chd-1 (Chromodomain and Helicase Domain protein), Caenorhabditis elegans

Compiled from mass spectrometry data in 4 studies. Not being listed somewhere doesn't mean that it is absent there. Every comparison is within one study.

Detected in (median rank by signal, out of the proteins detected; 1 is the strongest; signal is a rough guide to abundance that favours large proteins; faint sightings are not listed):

  young adult | #2900 of 5200 (2 studies, 2600 to 3200)

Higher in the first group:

  whole Caenorhabditis elegans worms | ufd-3 mutant vs wild type | 3.4-fold (n=3)

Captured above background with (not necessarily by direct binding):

  TurboID proximity-labelling pull-downs from adult Caenorhabditis elegans | TurboID::NPP-14 pull-down vs TurboID::PIE-1 3'UTR control | 4.2-fold (n=3)